# Homo sapiens NAPG (Gamma-soluble NSF attachment protein) (entries 1 to 277 of 832)

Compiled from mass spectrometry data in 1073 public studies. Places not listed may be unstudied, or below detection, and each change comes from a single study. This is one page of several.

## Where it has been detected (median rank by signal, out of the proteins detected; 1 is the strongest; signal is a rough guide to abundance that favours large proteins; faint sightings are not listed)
- cerebellar cortex: #87 of 1500 (1 study)
- motor cortex: #140 of 3000 (1 study)
- dentate gyrus: #350 of 4900 (1 study)
- hippocampus: #330 of 4100 (4 studies, 190 to 830)
- hippocampal graft (Homo sapiens with Mus musculus): #480 of 7600 (1 study)
- premotor cortex: #330 of 3700 (1 study)
- Ewing sarcoma cells: #570 of 7300 (1 study)
- dorsolateral prefrontal cortex: #380 of 2800 (1 study)
- temporal cortex: #520 of 4800 (2 studies, 460 to 590)
- pericytes (Homo sapiens with Severe acute respiratory syndrome coronavirus 2): #630 of 6500 (1 study)
- prefrontal cortex: #320 of 1600 (3 studies, 310 to 670)
- frontal cortex: #470 of 3500 (6 studies, 73 to 800)
- OE19 cells: #460 of 3200 (1 study)
- iPSC-derived neuronal cells: #730 of 7600 (1 study)
- pericytes (Homo sapiens with Human immunodeficiency virus 1 with Severe acute respiratory syndrome coronavirus 2): #700 of 6500 (1 study)
- substantia nigra: #490 of 3200 (4 studies, 340 to 580)
- iPSC-derived dopaminergic neurons: #820 of 8800 (1 study)
- MCF7 and T47D cells: #750 of 7400 (1 study)
- mammary xenograft tumor (Homo sapiens with Mus musculus): #810 of 8100 (1 study)
- sensorimotor cortex: #520 of 3200 (1 study)
- cerebral cortex: #680 of 5500 (5 studies, 370 to 810)
- SK-MEL-2 cells: #760 of 6600 (1 study)
- MRC-5 cells (Homo sapiens with Simian adenovirus Y25 with Severe acute respiratory syndrome coronavirus 2): #760 of 5900 (1 study)
- middle temporal gyrus: #570 of 3200 (1 study)
- IMR-32 cells: #580 of 3200 (1 study)
- parietal cortex: #620 of 3700 (1 study)
- MD55A3 cells: #900 of 7700 (1 study)
- CA1 region of hippocampus: #760 of 5300 (1 study)
- temporal lobe: #650 of 3800 (1 study)
- MDA-MB-468 cells: #800 of 5600 (5 studies, 520 to 1800)
- SW1990 cells: #900 of 7000 (1 study)
- HFFF-TERT fibroblasts (Homo sapiens with Vaccinia virus): #920 of 6900 (2 studies, 880 to 950)
- perirhinal cortex: #770 of 4900 (1 study)
- T2 cells: #770 of 4700 (1 study)
- induced neurons: #860 of 5900 (5 studies, 540 to 1400)
- OCI-Ly1 cells: #1000 of 7900 (1 study)
- blood platelets: #640 of 3200 (3 studies, 480 to 1000)
- fibroblasts (Homo sapiens with human cytomegalovirus): #930 of 6600 (1 study)
- fibroblasts (Homo sapiens with Murine respirovirus): #980 of 7300 (1 study)
- K029A cells: #940 of 6600 (1 study)
- HFFF-TERT fibroblasts: #960 of 6900 (2 studies, 910 to 1000)
- SW480 cells: #940 of 6500 (9 studies, middle half 810 to 1300)
- brain: #800 of 4700 (5 studies, 290 to 1300)
- HFFF-TERT fibroblasts (Homo sapiens with Human betaherpesvirus 5): #990 of 7000 (2 studies, 900 to 1100)
- giant cell tumor of bone cells: #1000 of 7000 (1 study)
- cartilage chondrocytes: #670 of 3100 (1 study)
- entorhinal cortex: #830 of 4800 (1 study)
- luminal progenitor cells: #920 of 5800 (1 study)
- LP-1 cells: #1100 of 8100 (1 study)
- urothelial cells (Homo sapiens with BK polyomavirus): #1100 of 7500 (1 study)
- placental villi (Homo sapiens with Zika virus): #690 of 3200 (1 study)
- occipital cortex: #750 of 3800 (1 study)
- cerebellum: #750 of 3700 (5 studies, 420 to 800)
- brainstem: #790 of 4000 (1 study)
- urothelial cells: #1100 of 7500 (1 study)
- HFFF2 cells (Homo sapiens with Human betaherpesvirus 5): #1000 of 6800 (1 study)
- fibroblasts (Homo sapiens with Human betaherpesvirus 5): #1100 of 6900 (1 study)
- RC-K8 cells: #1200 of 7800 (1 study)
- articular chondrocytes: #1100 of 7200 (1 study)
- mesangial cells: #1100 of 6800 (1 study)
- iPSC-derived midbrain progenitor cells: #1100 of 6700 (1 study)
- glioblastoma cells: #1100 of 6800 (4 studies, 410 to 1900)
- platelets: #780 of 3300 (6 studies, 520 to 1000)
- MEL202 R625G-DEG cells: #1200 of 7900 (1 study)
- 1BR3-hTERT cells: #1200 of 7400 (1 study)
- pericytes: #1100 of 6500 (1 study)
- osteoblasts: #1200 of 7100 (1 study)
- SNU-C5 cells (Homo sapiens with Escherichia coli): #1300 of 9100 (1 study)
- synovial membrane: #1200 of 7000 (1 study)
- H460 cells: #1100 of 6500 (1 study)
- proximal tubular epithelial cells: #1100 of 6400 (1 study)
- SNU-C5 cells: #1300 of 8000 (1 study)
- RERF-LC-KJ cells: #800 of 3300 (1 study)
- neurons: #1100 of 5800 (1 study)
- 2-cell embryo: #1100 of 6100 (1 study)
- pheochromocytoma cells: #860 of 3600 (1 study)
- white matter: #640 of 2000 (6 studies, 300 to 900)
- THP-1 macrophages (Homo sapiens with Vaccinia virus): #1200 of 7200 (1 study)
- RPMI-8226 cells: #1100 of 6200 (2 studies, 730 to 1500)
- meninges: #720 of 2400 (1 study)
- iPSC-derived astrocytes (Homo sapiens with JC polyomavirus): #1300 of 7600 (1 study)
- renal proximal tubular epithelial cells (Homo sapiens with BK polyomavirus): #1300 of 7500 (1 study)
- K562 cells: #1200 of 6100 (21 studies, middle half 1100 to 1900)
- HFFF2 cells: #1200 of 6700 (1 study)
- placental villi: #860 of 3200 (1 study)
- glioblastoma tumor: #850 of 3100 (1 study)
- differentiated neural progenitor cells: #1200 of 5900 (1 study)
- BeWo b30 cells: #980 of 4000 (1 study)
- renal proximal tubular epithelial cells: #1300 of 7500 (1 study)
- anterior lens capsule: #1100 of 5500 (1 study)
- 1321N1 cells: #1600 of 11000 (1 study)
- hTERT RPE-1 cells: #1300 of 7100 (3 studies, 1100 to 1900)
- ovarian clear cell carcinoma cells: #1200 of 6100 (1 study)
- induced hepatocytes: #1200 of 5900 (1 study)
- double-positive cells: #1200 of 5800 (1 study)
- ABC-1 cells: #920 of 3300 (1 study)
- LM2 cells: #1400 of 7400 (1 study)
- cancer cell lines: #1300 of 6900 (2 studies, 990 to 1700)
- MRC-5 cells: #1100 of 4700 (2 studies, 830 to 1400)
- pancreatic neuroendocrine neoplasm: #1300 of 7000 (1 study)
- cholangiocytes: #1400 of 7500 (1 study)
- amygdala: #660 of 1700 (1 study)
- telencephalic organoids: #1200 of 5900 (1 study)
- germinal vesicle oocytes: #1300 of 6000 (1 study)
- iPSC-derived midbrain dopaminergic neurons: #1400 of 6800 (2 studies, 1200 to 1500)
- H1792 cells: #880 of 2900 (1 study)
- retina: #1100 of 4100 (2 studies, 720 to 1400)
- embryoid bodies: #1400 of 7200 (1 study)
- prostate cancer organoids: #1400 of 7100 (1 study)
- AC16 cells (Homo sapiens with Severe acute respiratory syndrome coronavirus 2): #1100 of 4400 (1 study)
- kidney tubular epithelial cells: #1600 of 9200 (1 study)
- Huh7 cells (Homo sapiens with MERS coronavirus): #1400 of 6900 (1 study)
- intestinal organoid monolayers (Homo sapiens with microbial community): #1300 of 6300 (1 study)
- neural progenitor cells: #1400 of 7300 (3 studies, 990 to 3400)
- SW48 cells: #980 of 3400 (1 study)
- fibroblasts: #1400 of 6800 (5 studies, 950 to 2300)
- LX-2 cells: #1500 of 7300 (2 studies, 890 to 2000)
- olfactory bulb: #940 of 3000 (2 studies, 630 to 1200)
- TEX cells: #1400 of 6800 (1 study)
- A1847 cells: #1100 of 4400 (1 study)
- SaOS-2 cells: #1300 of 5400 (2 studies, 750 to 1800)
- trophoblast stem cells: #1300 of 5200 (2 studies, 1000 to 1500)
- SK-MEL-239 cells: #1200 of 4700 (1 study)
- lymphoma cell lines: #1700 of 9100 (1 study)
- U1 cells (Homo sapiens with Human immunodeficiency virus 1): #1400 of 6400 (1 study)
- medulla oblongata: #970 of 2900 (1 study)
- HT-29 cells: #1600 of 7500 (5 studies, 620 to 2300)
- OPM-2 cells: #1600 of 8100 (1 study)
- high-grade glioma: #1200 of 4600 (1 study)
- Purkinje cells: #1100 of 3400 (1 study)
- N/TERT-1 keratinocytes: #1500 of 6900 (1 study)
- U2OS cells: #1400 of 5900 (16 studies, middle half 1100 to 1900)
- aortic smooth muscle cells: #1300 of 5300 (1 study)
- HCA2 fibroblasts: #810 of 2000 (1 study)
- VL-17A cells: #1400 of 6100 (1 study)
- LPS141 cells: #1500 of 6600 (1 study)
- dermal microvascular endothelial cells: #1500 of 6700 (2 studies, 990 to 2100)
- skeletal muscle myotubes: #1100 of 3400 (2 studies, 84 to 2100)
- BJ-5ta cells: #1500 of 6400 (1 study)
- Hep3B2.1-7 cells: #1500 of 6600 (1 study)
- T24 cells: #1600 of 7700 (2 studies, 1600 to 1700)
- valve interstitial cells: #1600 of 7600 (1 study)
- prostate cancer cells: #1600 of 7100 (3 studies, 750 to 3600)
- T-ALL cells: #1600 of 7500 (1 study)
- astrocytes (Homo sapiens with Severe acute respiratory syndrome coronavirus 2): #1400 of 5600 (1 study)
- AML cells: #1500 of 5800 (4 studies, 900 to 3100)
- MDA-MB-231-LM2 cells: #1400 of 5600 (1 study)
- foreskin fibroblasts: #1300 of 4900 (2 studies, 960 to 1700)
- skin-derived mast cells: #1200 of 4100 (1 study)
- SK-MEL-28 cells: #2000 of 11000 (1 study)
- cultured breast cell line: #1600 of 6900 (1 study)
- HMy2.C1R cells: #1700 of 7700 (1 study)
- GAMG cells: #1600 of 7000 (2 studies, 1400 to 1900)
- OVCAR-8 cells: #1600 of 6300 (2 studies, 1500 to 1600)
- BT-20 cells: #1500 of 6000 (2 studies, 1500 to 1600)
- nasal mucosa: #1200 of 4000 (1 study)
- JJN-3 cells: #1800 of 8400 (1 study)
- HUVEC: #1600 of 6500 (5 studies, 1300 to 3700)
- KCNR cells: #1900 of 8700 (1 study)
- LS1034 cells: #1800 of 7900 (1 study)
- cortical organoids: #1400 of 4900 (4 studies, 500 to 1900)
- bile duct: #1400 of 4600 (1 study)
- cerebral organoids: #1600 of 6100 (7 studies, 920 to 2500)
- MAST109 cells: #1900 of 8700 (1 study)
- Hs 578T cells: #1500 of 5600 (2 studies, 1100 to 1900)
- astrocytes (Homo sapiens with Human immunodeficiency virus 1 with Severe acute respiratory syndrome coronavirus 2): #1500 of 5600 (1 study)
- hepatic stellate cells: #1600 of 6400 (1 study)
- SK-BR-3 cells: #1500 of 5700 (2 studies, 1400 to 1600)
- heart left ventricle: #1500 of 5500 (3 studies, 1200 to 1800)
- UT-7 cells: #1600 of 5900 (1 study)
- Calu-3 cells (Homo sapiens with Severe acute respiratory syndrome coronavirus 2): #1800 of 7400 (3 studies, 1200 to 2000)
- transplanted colon organoids: #1400 of 4700 (1 study)
- TT cells: #1900 of 8100 (1 study)
- bone marrow mesenchymal stem cells: #1600 of 5500 (2 studies, 1500 to 1600)
- AGS cells: #1500 of 5300 (3 studies, 1300 to 1700)
- right atrium: #1500 of 5200 (2 studies, 1300 to 1800)
- Huh7 cells: #1800 of 7300 (10 studies, middle half 1500 to 2400)
- Jurkat cells: #1600 of 5900 (18 studies, middle half 1500 to 2000)
- TIG-3 cells: #1800 of 6700 (1 study)
- oocytes: #940 of 1900 (1 study)
- NALM-6 cells: #1900 of 8100 (1 study)
- lung: #1600 of 5300 (6 studies, 1500 to 2600)
- C1R cells: #1000 of 2200 (1 study)
- Mast97 cells: #2000 of 8700 (1 study)
- SK-N-SH cells (Homo sapiens with Severe acute respiratory syndrome coronavirus 2): #1500 of 4600 (1 study)
- KMS-34 cells: #1500 of 4700 (1 study)
- CaOV3 cells: #1600 of 5000 (1 study)
- pancreatic tumor: #1900 of 7600 (3 studies, 1800 to 2100)
- SQ20B cells: #1200 of 3200 (1 study)
- NCI-H23 cells: #1600 of 5400 (2 studies, 1500 to 1700)
- OVCAR-3 cells: #2000 of 8700 (2 studies, 1500 to 2600)
- iPSC-derived macrophages: #1900 of 7200 (2 studies, 1600 to 2100)
- OKF6/TERT1 cells: #1400 of 4100 (1 study)
- MOLM-13 cells: #1700 of 5800 (3 studies, 1200 to 2700)
- SNU-423 cells: #1800 of 6600 (1 study)
- Calu-3 cells: #1900 of 7400 (2 studies, 1900 to 2000)
- H441 cells: #1900 of 7600 (3 studies, 1400 to 2400)
- AMO-1 cells: #1400 of 3900 (2 studies, 860 to 1900)
- Panc 10.05 cells: #1700 of 5500 (1 study)
- EA.hy926 cells: #2000 of 7900 (2 studies, 1400 to 2500)
- urothelial tumor cells: #1400 of 3700 (1 study)
- peripheral blood mononuclear cells: #1800 of 6100 (4 studies, 1600 to 1800)
- A431 cells: #1800 of 6200 (4 studies, 1100 to 2800)
- gastric cancer cell lines: #1900 of 7500 (1 study)
- nasal epithelium ALI culture (Homo sapiens with Severe acute respiratory syndrome coronavirus 2): #1500 of 4300 (1 study)
- WM239A cells: #1900 of 7200 (1 study)
- HLE-B3 cells: #1500 of 4600 (1 study)
- A549 cells (Homo sapiens with Severe acute respiratory syndrome coronavirus 2): #1800 of 6000 (2 studies, 1300 to 2300)
- NB1 cells: #2100 of 8300 (2 studies, 1600 to 2600)
- PC-3 cells: #1800 of 6400 (9 studies, middle half 1600 to 2100)
- colon goblet cells: #1900 of 6800 (1 study)
- A549 cells (Homo sapiens with Simian adenovirus Y25 with Severe acute respiratory syndrome coronavirus 2): #1800 of 6400 (1 study)
- MEG-01 cells: #2000 of 7300 (2 studies, 1600 to 2300)
- BT-474 cells: #1800 of 5800 (4 studies, 1000 to 2900)
- Huh7 cells (Homo sapiens with Severe acute respiratory syndrome coronavirus 2): #1800 of 5900 (2 studies, 1300 to 2300)
- nasal epithelium ALI culture: #1500 of 4300 (1 study)
- Ewing sarcoma xenograft tumors (Homo sapiens with Mus musculus): #1700 of 5600 (1 study)
- A-498 cells: #2000 of 7400 (1 study)
- dental pulp stem cells: #1500 of 4400 (1 study)
- jejunal enterocytes: #1800 of 6200 (1 study)
- H1299 cells: #2000 of 7500 (2 studies, 1900 to 2200)
- DU145 cells: #1800 of 6200 (2 studies, 1700 to 2000)
- tear fluid: #1300 of 3100 (3 studies, 700 to 1800)
- semen: #1000 of 1800 (1 study)
- HFFF-TERT fibroblasts (Homo sapiens with human cytomegalovirus): #1800 of 5800 (1 study)
- HCC1937 cells: #1500 of 4100 (1 study)
- OCI-AML3 cells: #1600 of 4500 (2 studies, 1200 to 1900)
- GSC456 glioblastoma stem cells: #2000 of 7000 (1 study)
- midbrain organoids: #1600 of 4400 (2 studies, 1100 to 2000)
- subcutaneous adipose tissue: #1600 of 4800 (2 studies, 1500 to 1800)
- low-grade serous ovarian carcinoma cell lines: #1800 of 5500 (1 study)
- SUP-T1 cells: #1200 of 2700 (2 studies, 1200 to 1300)
- epidermis of skin equivalent: #1500 of 3700 (1 study)
- enteroids: #1900 of 6300 (1 study)
- dermal fibroblasts: #1800 of 5300 (10 studies, middle half 1600 to 1900)
- ERα-CALUX cells: #1700 of 4700 (1 study)
- EGI-1 cells: #1800 of 5800 (1 study)
- aortic endothelial cells: #1900 of 6100 (2 studies, 1600 to 2200)
- JeKo-1 cells: #1800 of 5500 (1 study)
- synovial fibroblasts: #1500 of 4100 (2 studies, 620 to 2500)
- COR-L24 cells: #2200 of 8500 (1 study)
- THP-1 macrophages: #1700 of 5200 (8 studies, middle half 1400 to 2100)
- Kasumi-1 cells: #1700 of 5200 (2 studies, 880 to 2600)
- Caco-2 cells (Homo sapiens with Severe acute respiratory syndrome coronavirus 2): #1700 of 5100 (4 studies, 1300 to 1900)
- coronary artery smooth muscle cells: #1500 of 3600 (2 studies, 1200 to 1700)
- colon organoids: #1800 of 5400 (2 studies)
- left ventricle: #1700 of 5000 (5 studies, 1400 to 2600)
- iPSC-derived neural cells: #2300 of 8300 (1 study)
- MCF-7 cells: #1700 of 4700 (29 studies, middle half 1400 to 1900)
- HFF-1 cells (Homo sapiens with Human betaherpesvirus 5): #1800 of 5100 (1 study)
- HPNE cells: #1800 of 4900 (1 study)
- monocyte-derived macrophages: #1900 of 5700 (7 studies, 1300 to 2200)
- vertebra: #1900 of 5700 (1 study)
- MDA-MB-415 cells: #1600 of 4000 (1 study)
- NCI-H929 cells: #2300 of 8500 (1 study)
- infrarenal aorta: #1200 of 2300 (1 study)
- skin organoid epidermis: #2100 of 7100 (1 study)
- craniopharyngioma: #1500 of 3600 (1 study)
- Capan-2 cells: #1800 of 4900 (1 study)
- cultured cancer cells: #2300 of 8300 (1 study)
- cancer-associated fibroblasts: #2100 of 6700 (2 studies, 890 to 3200)
- cardiac endothelial cells: #2300 of 8400 (1 study)
- liver endothelial cells: #2300 of 8400 (1 study)
- OMM2.3 cells: #1500 of 3300 (1 study)
- induced pluripotent stem cells: #2200 of 7500 (14 studies, middle half 2000 to 2900)
- Caco-2 cells: #1800 of 4900 (6 studies, 1500 to 2100)
- OCI cells: #1400 of 2900 (1 study)
- left atrium: #1900 of 5300 (1 study)
- endothelial colony forming cells: #2300 of 8300 (1 study)
- SUM159PT cells: #1900 of 5600 (5 studies, 1600 to 3600)
- bone marrow plasma cells: #1800 of 4900 (2 studies, 1600 to 2000)
- UM-UC-3 cells: #1800 of 5200 (1 study)
- gingival crevicular fluid (Homo sapiens with microbial community): #1300 of 2500 (1 study)
- mesenchymal stem cells: #1800 of 4800 (4 studies, 1400 to 2100)
- iPSC-derived neurons: #2100 of 6800 (6 studies, 1400 to 5500)
- Huh7 xenograft tumor (Homo sapiens with Mus musculus): #1700 of 4400 (1 study)
- organotypic epidermis: #2100 of 6700 (1 study)